## Proteins co-purifying with YFP-tagged SWP73A from Arabidopsis thaliana seedlings (1 to 131 of 263)

SWP73A is one of two Arabidopsis homologues of BAF60, a core subunit of SWI/SNF chromatin remodelling complexes, which reposition nucleosomes to control gene expression. Three-week-old plants expressing SWP73A-YFP in the swp73a mutant background were used for GFP-Trap affinity purification. The pull-downs were compared with those from wild-type plants expressing free YFP, so enriched proteins are candidate complex partners.

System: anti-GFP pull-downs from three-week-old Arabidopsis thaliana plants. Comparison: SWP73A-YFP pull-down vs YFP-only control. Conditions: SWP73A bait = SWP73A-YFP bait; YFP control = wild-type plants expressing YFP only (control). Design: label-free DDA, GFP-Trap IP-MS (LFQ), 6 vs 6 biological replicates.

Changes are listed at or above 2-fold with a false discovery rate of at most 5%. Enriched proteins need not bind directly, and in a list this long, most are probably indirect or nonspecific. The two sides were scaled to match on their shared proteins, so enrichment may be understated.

Of 1558 proteins tested, 263 were enriched.

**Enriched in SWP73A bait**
{"symbol": "AT3G01890.1", "protein name": "", "fold change": "16000x", "consistent replicates": "6/6"}
{"symbol": "SWI3C", "protein name": "SWI/SNF complex subunit SWI3C", "fold change": "2700x", "consistent replicates": "3/3"}
{"symbol": "BRM", "protein name": "ATP-dependent helicase BRM", "fold change": "330x", "consistent replicates": "6/6"}
{"symbol": "At5g14170", "protein name": "SWI/SNF complex component SNF12 homolog", "fold change": "160x", "consistent replicates": "6/6"}
{"symbol": "ARP4", "protein name": "Actin-related protein 4", "fold change": "130x", "consistent replicates": "6/6"}
{"symbol": "ARP7", "protein name": "Actin-related protein 7", "fold change": "68x", "consistent replicates": "6/6"}
{"symbol": "PDH2", "protein name": "Pyruvate dehydrogenase E1 component subunit beta-1, mitochondrial", "fold change": "32x", "consistent replicates": "6/6"}
{"symbol": "AT5G55210.1", "protein name": "", "fold change": "17x", "consistent replicates": "6/6"}
{"symbol": "At1g20670", "protein name": "Uncharacterized protein At1g20670", "fold change": "15x", "consistent replicates": "6/6"}
{"symbol": "At1g52360", "protein name": "Coatomer subunit beta'-2", "fold change": "13x", "consistent replicates": "6/6"}
{"symbol": "RACK1A", "protein name": "Small ribosomal subunit protein RACK1z", "fold change": "11x", "consistent replicates": "6/6"}
{"symbol": "SWI3B", "protein name": "SWI/SNF complex subunit SWI3B", "fold change": "11x", "consistent replicates": "3/3"}
{"symbol": "accD", "protein name": "Acetyl-coenzyme A carboxylase carboxyl transferase subunit beta, chloroplastic", "fold change": "11x", "consistent replicates": "6/6"}
{"symbol": "RACK1B", "protein name": "Small ribosomal subunit protein RACK1y", "fold change": "11x", "consistent replicates": "3/3"}
{"symbol": "NIR1", "protein name": "Ferredoxin--nitrite reductase, chloroplastic", "fold change": "10x", "consistent replicates": "6/6"}
{"symbol": "At5g22580", "protein name": "Stress-response A/B barrel domain-containing protein At5g22580", "fold change": "10x", "consistent replicates": "3/3"}
{"symbol": "CPEFG", "protein name": "Elongation factor G, chloroplastic", "fold change": "9.3x", "consistent replicates": "6/6"}
{"symbol": "At2g19940", "protein name": "Probable N-acetyl-gamma-glutamyl-phosphate reductase, chloroplastic", "fold change": "8.6x", "consistent replicates": "6/6"}
{"symbol": "FTSZ2-1", "protein name": "Cell division protein FtsZ homolog 2-1, chloroplastic", "fold change": "8.4x", "consistent replicates": "6/6"}
{"symbol": "RPN2", "protein name": "Dolichyl-diphosphooligosaccharide--protein glycosyltransferase subunit 2", "fold change": "8.2x", "consistent replicates": "6/6"}
{"symbol": "At4g22690", "protein name": "Putative cytochrome P450 protein", "fold change": "8.2x", "consistent replicates": "6/6"}
{"symbol": "ABCF1", "protein name": "ABC transporter F family member 1", "fold change": "8.1x", "consistent replicates": "6/6"}
{"symbol": "TUBA1", "protein name": "Tubulin alpha-1 chain", "fold change": "8.1x", "consistent replicates": "3/3"}
{"symbol": "ASP2", "protein name": "Aspartate aminotransferase, cytoplasmic isozyme 1", "fold change": "8x", "consistent replicates": "6/6"}
{"symbol": "TIC110", "protein name": "Protein TIC110, chloroplastic", "fold change": "7.9x", "consistent replicates": "6/6"}
{"symbol": "At3g62530", "protein name": "Uncharacterized protein At3g62530", "fold change": "7.7x", "consistent replicates": "6/6"}
{"symbol": "OVA6", "protein name": "Proline--tRNA ligase, chloroplastic/mitochondrial", "fold change": "7.6x", "consistent replicates": "6/6"}
{"symbol": "SVR3", "protein name": "Putative elongation factor TypA-like SVR3, chloroplastic", "fold change": "7.6x", "consistent replicates": "6/6"}
{"symbol": "EMB86", "protein name": "Alanine--tRNA ligase, chloroplastic/mitochondrial", "fold change": "7.6x", "consistent replicates": "6/6"}
{"symbol": "PHS1", "protein name": "Alpha-glucan phosphorylase 1", "fold change": "7.3x", "consistent replicates": "6/6"}
{"symbol": "At3g17020", "protein name": "AT3g17020/K14A17_14", "fold change": "6.6x", "consistent replicates": "3/3"}
{"symbol": "At3g62120", "protein name": "Proline--tRNA ligase, cytoplasmic", "fold change": "6.3x", "consistent replicates": "6/6"}
{"symbol": "RPT4B", "protein name": "26S proteasome regulatory subunit S10B homolog B", "fold change": "6.2x", "consistent replicates": "6/6"}
{"symbol": "ACC1", "protein name": "Acetyl-CoA carboxylase 1", "fold change": "6x", "consistent replicates": "3/3"}
{"symbol": "HCF164", "protein name": "Thioredoxin-like protein HCF164, chloroplastic", "fold change": "6x", "consistent replicates": "6/6"}
{"symbol": "STR10", "protein name": "Rhodanese-like domain-containing protein 10", "fold change": "5.9x", "consistent replicates": "6/6"}
{"symbol": "TUBB7", "protein name": "Tubulin beta-7 chain", "fold change": "5.8x", "consistent replicates": "6/6"}
{"symbol": "HINT1", "protein name": "Adenylylsulfatase HINT1", "fold change": "5.8x", "consistent replicates": "3/3"}
{"symbol": "PGMP", "protein name": "Phosphoglucomutase, chloroplastic", "fold change": "5.8x", "consistent replicates": "6/6"}
{"symbol": "At1g73110", "protein name": "Ribulose bisphosphate carboxylase/oxygenase activase, chloroplastic", "fold change": "5.8x", "consistent replicates": "6/6"}
{"symbol": "RPT6A/RPT6B", "protein name": "26S proteasome regulatory subunit 8 homolog A", "fold change": "5.6x", "consistent replicates": "6/6"}
{"symbol": "AT1G74730.1", "protein name": "", "fold change": "5.6x", "consistent replicates": "6/6"}
{"symbol": "SEC31B", "protein name": "Protein transport protein SEC31 homolog B", "fold change": "5.5x", "consistent replicates": "6/6"}
{"symbol": "At5g05010", "protein name": "Coatomer subunit delta", "fold change": "5.4x", "consistent replicates": "6/6"}
{"symbol": "AMY3", "protein name": "Alpha-amylase 3, chloroplastic", "fold change": "5.4x", "consistent replicates": "6/6"}
{"symbol": "CAC2", "protein name": "Biotin carboxylase, chloroplastic", "fold change": "5.2x", "consistent replicates": "6/6"}
{"symbol": "LACS4", "protein name": "Long chain acyl-CoA synthetase 4", "fold change": "5.2x", "consistent replicates": "6/6"}
{"symbol": "At1g52510", "protein name": "(thale cress) hypothetical protein", "fold change": "5.2x", "consistent replicates": "6/6"}
{"symbol": "THFS", "protein name": "Formate--tetrahydrofolate ligase", "fold change": "5.1x", "consistent replicates": "6/6"}
{"symbol": "AT4G17140.2", "protein name": "", "fold change": "5x", "consistent replicates": "3/3"}
{"symbol": "ndhH", "protein name": "NAD(P)H-quinone oxidoreductase subunit H, chloroplastic", "fold change": "4.9x", "consistent replicates": "6/6"}
{"symbol": "FTSZ1", "protein name": "Cell division protein FtsZ homolog 1, chloroplastic", "fold change": "4.9x", "consistent replicates": "3/3"}
{"symbol": "APS1", "protein name": "ATP sulfurylase 1, chloroplastic", "fold change": "4.9x", "consistent replicates": "6/6"}
{"symbol": "At2g47380/At5g61310", "protein name": "Probable cytochrome c oxidase subunit 5C-1", "fold change": "4.9x", "consistent replicates": "3/3"}
{"symbol": "TUBB9", "protein name": "Tubulin beta-9 chain", "fold change": "4.7x", "consistent replicates": "6/6"}
{"symbol": "At4g31490", "protein name": "Coatomer subunit beta-2", "fold change": "4.7x", "consistent replicates": "6/6"}
{"symbol": "AT5G03880.1", "protein name": "", "fold change": "4.7x", "consistent replicates": "6/6"}
{"symbol": "CAC3", "protein name": "Acetyl-coenzyme A carboxylase carboxyl transferase subunit alpha, chloroplastic", "fold change": "4.6x", "consistent replicates": "6/6"}
{"symbol": "OST48", "protein name": "Dolichyl-diphosphooligosaccharide--protein glycosyltransferase 48 kDa subunit", "fold change": "4.6x", "consistent replicates": "6/6"}
{"symbol": "At1g02150", "protein name": "Pentatricopeptide repeat-containing protein At1g02150", "fold change": "4.6x", "consistent replicates": "6/6"}
{"symbol": "PGDH1", "protein name": "D-3-phosphoglycerate dehydrogenase 1, chloroplastic", "fold change": "4.5x", "consistent replicates": "6/6"}
{"symbol": "SUS1", "protein name": "Sucrose synthase 1", "fold change": "4.5x", "consistent replicates": "6/6"}
{"symbol": "PHOT1", "protein name": "Phototropin-1", "fold change": "4.4x", "consistent replicates": "6/6"}
{"symbol": "CYSC1", "protein name": "Bifunctional L-3-cyanoalanine synthase/cysteine synthase C1, mitochondrial", "fold change": "4.4x", "consistent replicates": "6/6"}
{"symbol": "At1g71500", "protein name": "Uncharacterized protein At1g71500", "fold change": "4.4x", "consistent replicates": "6/6"}
{"symbol": "At3g58610", "protein name": "Ketol-acid reductoisomerase, chloroplastic", "fold change": "4.4x", "consistent replicates": "6/6"}
{"symbol": "KAS1", "protein name": "3-oxoacyl-[acyl-carrier-protein] synthase I, chloroplastic", "fold change": "4.4x", "consistent replicates": "6/6"}
{"symbol": "AT4G17140.3", "protein name": "", "fold change": "4.3x", "consistent replicates": "3/3"}
{"symbol": "CRD1", "protein name": "Magnesium-protoporphyrin IX monomethyl ester [oxidative] cyclase, chloroplastic", "fold change": "4.3x", "consistent replicates": "6/6"}
{"symbol": "At2g21390", "protein name": "Coatomer subunit alpha-2", "fold change": "4.2x", "consistent replicates": "6/6"}
{"symbol": "PPOX1", "protein name": "Protoporphyrinogen oxidase 1, chloroplastic", "fold change": "4.2x", "consistent replicates": "6/6"}
{"symbol": "SPP2", "protein name": "Probable sucrose-phosphatase 2", "fold change": "4.2x", "consistent replicates": "6/6"}
{"symbol": "GGP1", "protein name": "Gamma-glutamyl peptidase 1", "fold change": "4.1x", "consistent replicates": "6/6"}
{"symbol": "At4g13780", "protein name": "Methionine--tRNA ligase, cytoplasmic", "fold change": "4.1x", "consistent replicates": "3/3"}
{"symbol": "BOU", "protein name": "Mitochondrial carnitine/acylcarnitine carrier-like protein", "fold change": "4.1x", "consistent replicates": "6/6"}
{"symbol": "APT1", "protein name": "Adenine phosphoribosyltransferase 1, chloroplastic", "fold change": "4x", "consistent replicates": "6/6"}
{"symbol": "SBP2/SBP1", "protein name": "Selenium-binding protein 2", "fold change": "4x", "consistent replicates": "6/6"}
{"symbol": "TUBB6", "protein name": "Tubulin beta-6 chain", "fold change": "3.9x", "consistent replicates": "6/6"}
{"symbol": "PURA1", "protein name": "Transcription factor Pur-alpha 1", "fold change": "3.9x", "consistent replicates": "5/6"}
{"symbol": "DIM", "protein name": "Delta(24)-sterol reductase", "fold change": "3.9x", "consistent replicates": "6/6"}
{"symbol": "RPS1", "protein name": "Small ribosomal subunit protein bS1c", "fold change": "3.9x", "consistent replicates": "6/6"}
{"symbol": "PREP1", "protein name": "Presequence protease 1, chloroplastic/mitochondrial", "fold change": "3.8x", "consistent replicates": "6/6"}
{"symbol": "CLPR3", "protein name": "ATP-dependent Clp protease proteolytic subunit-related protein 3, chloroplastic", "fold change": "3.8x", "consistent replicates": "6/6"}
{"symbol": "PAT", "protein name": "Bifunctional aspartate aminotransferase and glutamate/aspartate-prephenate aminotransferase", "fold change": "3.8x", "consistent replicates": "5/6"}
{"symbol": "NCL", "protein name": "Sodium/calcium exchanger NCL", "fold change": "3.8x", "consistent replicates": "6/6"}
{"symbol": "TSA1", "protein name": "TSK-associating protein 1", "fold change": "3.8x", "consistent replicates": "3/3"}
{"symbol": "CYP97B3", "protein name": "Cytochrome P450 97B3, chloroplastic", "fold change": "3.7x", "consistent replicates": "6/6"}
{"symbol": "ACT11", "protein name": "Actin-11", "fold change": "3.7x", "consistent replicates": "4/4"}
{"symbol": "CPX1", "protein name": "Coproporphyrinogen-III oxidase 1, chloroplastic", "fold change": "3.7x", "consistent replicates": "6/6"}
{"symbol": "GAPA2", "protein name": "Glyceraldehyde-3-phosphate dehydrogenase GAPA2, chloroplastic", "fold change": "3.7x", "consistent replicates": "6/6"}
{"symbol": "VIP1/VIP2", "protein name": "Inositol hexakisphosphate and diphosphoinositol-pentakisphosphate kinase VIP1", "fold change": "3.7x", "consistent replicates": "3/3"}
{"symbol": "ATPC", "protein name": "ATP synthase subunit gamma, mitochondrial", "fold change": "3.7x", "consistent replicates": "6/6"}
{"symbol": "ZEP", "protein name": "Zeaxanthin epoxidase, chloroplastic", "fold change": "3.6x", "consistent replicates": "6/6"}
{"symbol": "TKL-1", "protein name": "Transketolase-1, chloroplastic", "fold change": "3.6x", "consistent replicates": "6/6"}
{"symbol": "RACK1C", "protein name": "Small ribosomal subunit protein RACK1x", "fold change": "3.6x", "consistent replicates": "6/6"}
{"symbol": "At3g59780", "protein name": "Rhodanese/Cell cycle control phosphatase superfamily protein", "fold change": "3.5x", "consistent replicates": "6/6"}
{"symbol": "GSTF8", "protein name": "Glutathione S-transferase F8, chloroplastic", "fold change": "3.4x", "consistent replicates": "6/6"}
{"symbol": "At3g58140", "protein name": "Phenylalanine--tRNA ligase, chloroplastic/mitochondrial", "fold change": "3.4x", "consistent replicates": "6/6"}
{"symbol": "GSA2", "protein name": "Glutamate-1-semialdehyde 2,1-aminomutase 2, chloroplastic", "fold change": "3.4x", "consistent replicates": "3/3"}
{"symbol": "GAPA1", "protein name": "Glyceraldehyde-3-phosphate dehydrogenase GAPA1, chloroplastic", "fold change": "3.4x", "consistent replicates": "6/6"}
{"symbol": "CLPD", "protein name": "Chaperone protein ClpD, chloroplastic", "fold change": "3.4x", "consistent replicates": "6/6"}
{"symbol": "RPP8", "protein name": "Disease resistance protein RPP8", "fold change": "3.3x", "consistent replicates": "6/6"}
{"symbol": "PGD1", "protein name": "6-phosphogluconate dehydrogenase, decarboxylating 1, chloroplastic", "fold change": "3.3x", "consistent replicates": "5/6"}
{"symbol": "ABCE2", "protein name": "ABC transporter E family member 2", "fold change": "3.3x", "consistent replicates": "6/6"}
{"symbol": "THI1", "protein name": "Thiamine thiazole synthase, chloroplastic", "fold change": "3.3x", "consistent replicates": "6/6"}
{"symbol": "At1g09620", "protein name": "Leucine--tRNA ligase, cytoplasmic", "fold change": "3.3x", "consistent replicates": "6/6"}
{"symbol": "PUMP1", "protein name": "Mitochondrial uncoupling protein 1", "fold change": "3.3x", "consistent replicates": "6/6"}
{"symbol": "psaJ", "protein name": "Photosystem I reaction center subunit IX", "fold change": "3.2x", "consistent replicates": "6/6"}
{"symbol": "CLPC2", "protein name": "Chaperone protein ClpC2, chloroplastic", "fold change": "3.2x", "consistent replicates": "6/6"}
{"symbol": "RHM1", "protein name": "Trifunctional UDP-glucose 4,6-dehydratase/UDP-4-keto-6-deoxy-D-glucose 3,5-epimerase/UDP-4-keto-L-rhamnose-reductase RHM1", "fold change": "3.2x", "consistent replicates": "6/6"}
{"symbol": "SAR1B/SAR1A", "protein name": "Small COPII coat GTPase SAR1B", "fold change": "3.2x", "consistent replicates": "5/6"}
{"symbol": "GRF4", "protein name": "14-3-3-like protein GF14 phi", "fold change": "3.1x", "consistent replicates": "6/6"}
{"symbol": "FTSH5", "protein name": "ATP-dependent zinc metalloprotease FTSH 5, chloroplastic", "fold change": "3.1x", "consistent replicates": "6/6"}
{"symbol": "atpE", "protein name": "ATP synthase epsilon chain, chloroplastic", "fold change": "3.1x", "consistent replicates": "6/6"}
{"symbol": "PP2AA3", "protein name": "Serine/threonine-protein phosphatase 2A 65 kDa regulatory subunit A gamma isoform", "fold change": "3.1x", "consistent replicates": "3/3"}
{"symbol": "MPT3", "protein name": "Mitochondrial phosphate carrier protein 3, mitochondrial", "fold change": "3.1x", "consistent replicates": "6/6"}
{"symbol": "EGY2", "protein name": "Probable zinc metalloprotease EGY2, chloroplastic", "fold change": "3.1x", "consistent replicates": "5/5"}
{"symbol": "CHLG", "protein name": "Chlorophyll synthase, chloroplastic", "fold change": "3x", "consistent replicates": "6/6"}
{"symbol": "YMF19", "protein name": "ATP synthase protein YMF19", "fold change": "3x", "consistent replicates": "6/6"}
{"symbol": "GSH2", "protein name": "Glutathione synthetase, chloroplastic", "fold change": "3x", "consistent replicates": "6/6"}
{"symbol": "GLYR1", "protein name": "Glyoxylate/succinic semialdehyde reductase 1", "fold change": "3x", "consistent replicates": "6/6"}
{"symbol": "AT5G19780.1", "protein name": "", "fold change": "3x", "consistent replicates": "6/6"}
{"symbol": "GAL1", "protein name": "Galactokinase", "fold change": "3x", "consistent replicates": "6/6"}

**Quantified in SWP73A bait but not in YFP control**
{"id": "At4g22320", "name": "Golgin family A protein", "replicates detected": "6/6"}
{"id": "LRR-RLK", "name": "Probable leucine-rich repeat receptor-like serine/threonine-protein kinase At3g14840", "replicates detected": "6/6"}
{"id": "PP2AA2", "name": "Serine/threonine-protein phosphatase 2A 65 kDa regulatory subunit A beta isoform", "replicates detected": "6/6"}
{"id": "AT3G06670.1", "name": "", "replicates detected": "6/6"}
{"id": "RABB1B", "name": "Ras-related protein RABB1b", "replicates detected": "5/6"}
{"id": "PAB", "name": "Protein IN CHLOROPLAST ATPASE BIOGENESIS, chloroplastic", "replicates detected": "6/6"}
{"id": "At5g38520", "name": "AB hydrolase-1 domain-containing protein", "replicates detected": "5/6"}
{"id": "ndhI", "name": "NAD(P)H-quinone oxidoreductase subunit I, chloroplastic", "replicates detected": "6/6"}

After the bait itself, the strongest enrichment is for SWI3C, the BRM ATPase, SWP73B and the actin-related proteins ARP4 and ARP7. SWI3C, BRM and the ARPs are parts of a BRM-type SWI/SNF complex. SWP73B is unlikely to sit in the same complex as SWP73A and more probably interacts with it transiently. Chloroplast, ribosome-associated and metabolic proteins enriched around ten-fold or less are probably nonspecific carry-over.